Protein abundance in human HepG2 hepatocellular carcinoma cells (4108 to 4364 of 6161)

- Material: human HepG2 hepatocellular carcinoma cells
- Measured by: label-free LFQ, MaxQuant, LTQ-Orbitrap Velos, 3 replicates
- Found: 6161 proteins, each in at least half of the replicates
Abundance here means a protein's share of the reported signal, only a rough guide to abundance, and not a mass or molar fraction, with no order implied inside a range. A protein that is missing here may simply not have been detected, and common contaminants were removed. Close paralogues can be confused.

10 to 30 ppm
ABHD16A (Phosphatidylserine lipase ABHD16A); ABLIM1 (Actin-binding LIM protein 1); ACBD5 (Acyl-CoA-binding domain-containing protein 5); ACOX3 (Peroxisomal acyl-coenzyme A oxidase 3); ACP6 (Lysophosphatidic acid phosphatase type 6); ACTR10 (Actin-related protein 10); ACTR8 (Actin-related protein 8); AGAP3 (Arf-GAP with GTPase, ANK repeat and PH domain-containing protein 3); AIG1 (Androgen-induced gene 1 protein); ALKBH7 (Alpha-ketoglutarate-dependent dioxygenase alkB homolog 7, mitochondrial); ANKLE2 (Ankyrin repeat and LEM domain-containing protein 2); AP1S2 (AP-1 complex subunit sigma-2); ARB2A (Cotranscriptional regulator ARB2A); ARHGAP45 (Rho GTPase-activating protein 45).
ARHGEF12 (Rho guanine nucleotide exchange factor 12); ARID1B (AT-rich interactive domain-containing protein 1B); ARL6IP4 (ADP-ribosylation factor-like protein 6-interacting protein 4); ARMC1 (Armadillo repeat-containing protein 1); ASCC2 (Activating signal cointegrator 1 complex subunit 2); ATR (Serine/threonine-protein kinase ATR); ATRN (Attractin); AURKA (Aurora kinase A); B3GAT3 (Galactosylgalactosylxylosylprotein 3-beta-glucuronosyltransferase 3); B4DL54 (cDNA FLJ59570, highly similar to Protein farnesyltransferase subunit beta (EC 2.5.1.58)); BDH2 (Dehydrogenase/reductase SDR family member 6); BOD1L1 (Biorientation of chromosomes in cell division protein 1-like 1); BOLA3 (BolA-like protein 3); BRD3 (Bromodomain-containing protein 3).
BSDC1 (BSD domain-containing protein 1); C17orf75 (Protein Njmu-R1); C2orf72 (Uncharacterized protein C2orf72); C3orf33 (Protein C3orf33); C8orf82 (UPF0598 protein C8orf82); CCDC86 (Coiled-coil domain-containing protein 86); CCDC88C (Protein Daple); CCNL2 (Cyclin-L2); CD99 (CD99 antigen); CDC26 (Anaphase-promoting complex subunit CDC26); CDK2 (Cyclin-dependent kinase 2); CENPB (Major centromere autoantigen B); CEP170 (Centrosomal protein of 170 kDa); CHAF1A (Chromatin assembly factor 1 subunit A).
CHML (Rab proteins geranylgeranyltransferase component A 2); CHPF (Chondroitin sulfate synthase 2); CKS2 (Cyclin-dependent kinases regulatory subunit 2); CLPTM1 (Putative lipid scramblase CLPTM1); CLU (Clusterin); CNOT6 (CCR4-NOT transcription complex subunit 6); COMMD2 (COMM domain-containing protein 2); COQ9 (Ubiquinone biosynthesis protein COQ9, mitochondrial); CPE (Carboxypeptidase E); CPLX2 (Complexin-2); CST3 (Cystatin-C); CUL7 (Cullin-7); CWF19L1 (CWF19-like protein 1); CYBC1 (Cytochrome b-245 chaperone 1).
DCTD (Deoxycytidylate deaminase); DDX19B (ATP-dependent RNA helicase DDX19B); DENND10/DENND10P1 (DENN domain-containing protein 10); DENND4C (DENN domain-containing protein 4C); DERL1 (Derlin-1); DHX40 (Probable ATP-dependent RNA helicase DHX40); DLGAP5 (Disks large-associated protein 5); DNAJC19 (Mitochondrial import inner membrane translocase subunit TIM14); DOCK1 (Dedicator of cytokinesis protein 1); DOCK6 (Dedicator of cytokinesis protein 6); DSG2 (Desmoglein-2); EIF1AD (Probable RNA-binding protein EIF1AD); ELL2 (RNA polymerase II elongation factor ELL2); ERI3 (ERI1 exoribonuclease 3).
EXOSC6 (Exosome complex component MTR3); FAT1 (Protocadherin Fat 1); FCGRT (IgG receptor FcRn large subunit p51); FRG1 (Protein FRG1); FSAF1 (40S small subunit processome assembly factor 1); GALK2 (N-acetylgalactosamine kinase); GALNT7 (N-acetylgalactosaminyltransferase 7); GON7 (EKC/KEOPS complex subunit GON7); GPR89A/GPR89B (Golgi pH regulator A); GPX8 (Probable glutathione peroxidase 8); HAUS2 (HAUS augmin-like complex subunit 2); HEATR3 (HEAT repeat-containing protein 3); HECTD3 (E3 ubiquitin-protein ligase HECTD3); HECTD4 (Probable E3 ubiquitin-protein ligase HECTD4).
HMCES (Abasic site processing protein HMCES); IBTK (Inhibitor of Bruton tyrosine kinase); ICMT (Protein-S-isoprenylcysteine O-methyltransferase); IFI30 (Gamma-interferon-inducible lysosomal thiol reductase); IFI35 (Interferon-induced 35 kDa protein); IFT74 (Intraflagellar transport protein 74 homolog); INSR (Insulin receptor); INTS6 (Integrator complex subunit 6); INTS8 (Integrator complex subunit 8); ITPR1 (Inositol 1,4,5-trisphosphate-gated calcium channel ITPR1); ITPRID2 (Protein ITPRID2); JMJD1C (Probable JmjC domain-containing histone demethylation protein 2C); KDM5C (Lysine-specific demethylase 5C); KIAA0319L (Dyslexia-associated protein KIAA0319-like protein).
KIDINS220 (Kinase D-interacting substrate of 220 kDa); KIF11 (Kinesin-like protein KIF11); KIF15 (Kinesin-like protein KIF15); KIF3B (Kinesin-like protein KIF3B); LRCH3 (DISP complex protein LRCH3); LRRC57 (Leucine-rich repeat-containing protein 57); LRRC8C (Volume-regulated anion channel subunit LRRC8C); LSR (Lipolysis-stimulated lipoprotein receptor); LYRM7 (Complex III assembly factor LYRM7); LZTFL1 (Leucine zipper transcription factor-like protein 1); MADD (MAP kinase-activating death domain protein); MAP3K4 (Mitogen-activated protein kinase kinase kinase 4); MAP7D3 (MAP7 domain-containing protein 3); MECP2 (Methyl-CpG-binding protein 2).
MED1 (Mediator of RNA polymerase II transcription subunit 1); MED27 (Mediator of RNA polymerase II transcription subunit 27); METTL17 (Ribosome assembly protein METTL17, mitochondrial); METTL2B (tRNA N(3)-cytidine methyltransferase METTL2B); MFSD5 (Molybdate-anion transporter); MICALL1 (MICAL-like protein 1); MIOS (GATOR2 complex protein MIOS); MOCS2 (Molybdopterin synthase catalytic subunit); MOCS3 (Adenylyltransferase and sulfurtransferase MOCS3); MRPL14 (Large ribosomal subunit protein uL14m); MRPS11 (Small ribosomal subunit protein uS11m); MRPS21 (Small ribosomal subunit protein bS21m); MTARC1 (Mitochondrial amidoxime-reducing component 1); MTERF4 (Transcription termination factor 4, mitochondrial).
MTMR14 (Phosphatidylinositol-3,5-bisphosphate 3-phosphatase MTMR14); MTMR6 (Phosphatidylinositol-3,5-bisphosphate 3-phosphatase MTMR6); MYD88 (Myeloid differentiation primary response protein MyD88); MYO5B (Unconventional myosin-Vb); NAAA (N-acylethanolamine-hydrolyzing acid amidase); NACC1 (Nucleus accumbens-associated protein 1); NAT1 (Arylamine N-acetyltransferase 1); NBN (Nibrin); NCAPG2 (Condensin-2 complex subunit G2); NCAPH (Condensin complex subunit 2); NCBP3 (Nuclear cap-binding protein subunit 3); NCOR1 (Nuclear receptor corepressor 1); NEBL (Nebulette); NECAP1 (Adaptin ear-binding coat-associated protein 1).
NSRP1 (Nuclear speckle splicing regulatory protein 1); NUDCD3 (NudC domain-containing protein 3); NUDT8 (Mitochondrial coenzyme A diphosphatase NUDT8); OSBPL2 (Oxysterol-binding protein-related protein 2); OSMR (Oncostatin-M-specific receptor subunit beta); OTUD4 (OTU domain-containing protein 4); PALM2AKAP2 (PALM2-AKAP2 fusion protein); PARD3 (Partitioning defective 3 homolog); PDCD2L (Programmed cell death protein 2-like); PEX11B (Peroxisomal membrane protein 11B); PFKM (ATP-dependent 6-phosphofructokinase, muscle type); PHF10 (PHD finger protein 10); PIGO (GPI ethanolamine phosphate transferase 3, catalytic subunit); PIK3C3 (Phosphatidylinositol 3-kinase catalytic subunit type 3).
PNPLA2 (Patatin-like phospholipase domain-containing protein 2); PNPLA8 (Calcium-independent phospholipase A2-gamma); POGLUT1 (Protein O-glucosyltransferase 1); POLR2J/POLR2J2/POLR2J3 (DNA-directed RNA polymerase II subunit RPB11-a); PQBP1 (Polyglutamine-binding protein 1); PRKD2 (Serine/threonine-protein kinase D2); PRPS2 (Ribose-phosphate pyrophosphokinase 2); PRSS8 (Prostasin); PTER (N-acetyltaurine hydrolase); PTPMT1 (Phosphatidylglycerophosphatase and protein-tyrosine phosphatase 1); PYCARD (Apoptosis-associated speck-like protein containing a CARD); RAB13 (Ras-related protein Rab-13); RAB24 (Ras-related protein Rab-24); RAB25 (Ras-related protein Rab-25).
RAB27A (Ras-related protein Rab-27A); RABL2A/RABL2B (Rab-like protein 2A); RABL6 (Rab-like protein 6); RAD23A (UV excision repair protein RAD23 homolog A); RAMAC (RNA guanine-N7 methyltransferase activating subunit); RAPH1 (Ras-associated and pleckstrin homology domains-containing protein 1); RBCK1 (RanBP-type and C3HC4-type zinc finger-containing protein 1); RBM17 (Splicing factor 45); RBM26 (RNA-binding protein 26); RELA (Transcription factor p65); RFT1 (Man(5)GlcNAc(2)-PP-dolichol translocation protein RFT1); RGPD3 (RanBP2-like and GRIP domain-containing protein 3); RICTOR (Rapamycin-insensitive companion of mTOR); RIOX1 (Ribosomal oxygenase 1).
RPRD2 (Regulation of nuclear pre-mRNA domain-containing protein 2); RRAGA (Ras-related GTP-binding protein A); RRP15 (RRP15-like protein); SCAF11 (Protein SCAF11); SCO1 (Protein SCO1 homolog, mitochondrial); SDCBP (Syntenin-1); SEMA7A (Semaphorin-7A); SEPTIN10 (Septin-10); SERPINE1 (Plasminogen activator inhibitor 1); SETD7 (Histone-lysine N-methyltransferase SETD7); SGTB (Small glutamine-rich tetratricopeptide repeat-containing protein beta); SH3KBP1 (SH3 domain-containing kinase-binding protein 1); SHOC2 (Leucine-rich repeat protein SHOC-2); SIN3B (Paired amphipathic helix protein Sin3b).
SLC12A7 (Solute carrier family 12 member 7); SLC25A19 (Mitochondrial thiamine pyrophosphate carrier); SLC2A3/SLC2A14 (Solute carrier family 2, facilitated glucose transporter member 3); SMARCAL1 (SWI/SNF-related matrix-associated actin-dependent regulator of chromatin subfamily A-like protein 1); SMYD2 (N-lysine methyltransferase SMYD2); SNAP29 (Synaptosomal-associated protein 29); SNAPIN (SNARE-associated protein Snapin); SNRNP27 (U4/U6.U5 small nuclear ribonucleoprotein 27 kDa protein); SRI (Sorcin); SSU72 (RNA polymerase II subunit A C-terminal domain phosphatase SSU72); STAP2 (Signal-transducing adaptor protein 2); STEAP2 (Metalloreductase STEAP2); STK10 (Serine/threonine-protein kinase 10); STK11IP (Serine/threonine-protein kinase 11-interacting protein).
SUGCT (Succinyl-CoA:glutarate CoA-transferase); SULT1E1 (Sulfotransferase 1E1); SYF2 (Pre-mRNA-splicing factor SYF2); TADA3 (Transcriptional adapter 3); TAF15 (TATA-binding protein-associated factor 2N); TAF2 (Transcription initiation factor TFIID subunit 2); TAX1BP3 (Tax1-binding protein 3); TBCC (Tubulin-specific chaperone C); TEAD1 (Transcriptional enhancer factor TEF-1); THAP12 (52 kDa repressor of the inhibitor of the protein kinase); THTPA (Thiamine-triphosphatase); TMBIM1 (Protein lifeguard 3); TMEM161B (Transmembrane protein 161B); TMEM41A (Transmembrane protein 41A).
TPRG1L (Tumor protein p63-regulated gene 1-like protein); TRAPPC12 (Trafficking protein particle complex subunit 12); TRAPPC3 (Trafficking protein particle complex subunit 3); TRIM21 (E3 ubiquitin-protein ligase TRIM21); TRIM23 (E3 ubiquitin-protein ligase TRIM23); TRIM26 (Tripartite motif-containing protein 26); TRIM47 (E3 ubiquitin-protein ligase TRIM47); TRMT61A (tRNA (adenine(58)-N(1))-methyltransferase catalytic subunit TRMT61A); TRPV2 (Transient receptor potential cation channel subfamily V member 2); TSPYL2 (Testis-specific Y-encoded-like protein 2); TTC19 (Tetratricopeptide repeat protein 19, mitochondrial); TUT7 (Terminal uridylyltransferase 7); TYW5 (tRNA wybutosine-synthesizing protein 5); UBASH3B (Ubiquitin-associated and SH3 domain-containing protein B).
UBE2L6 (Ubiquitin/ISG15-conjugating enzyme E2 L6); UBE2V2 (Ubiquitin-conjugating enzyme E2 variant 2); UBL5 (Ubiquitin-like protein 5); UBQLN4 (Ubiquilin-4); UBXN6 (UBX domain-containing protein 6); USP16 (Ubiquitin carboxyl-terminal hydrolase 16); USP22 (Ubiquitin carboxyl-terminal hydrolase 22); USP28 (Ubiquitin carboxyl-terminal hydrolase 28); VIPAS39 (Spermatogenesis-defective protein 39 homolog); VLDLR (Very low-density lipoprotein receptor); VPS52 (Vacuolar protein sorting-associated protein 52 homolog); WDR41 (WD repeat-containing protein 41); WDR6 (tRNA (34-2'-O)-methyltransferase regulator WDR6); WDR83 (WD repeat domain-containing protein 83).
WDR89 (WD repeat-containing protein 89); XIAP (E3 ubiquitin-protein ligase XIAP); ZC3H4 (Zinc finger CCCH domain-containing protein 4); ZMYND11 (Zinc finger MYND domain-containing protein 11); ZNG1A/ZNG1B/ZNG1C/… (Zinc-regulated GTPase metalloprotein activator 1A).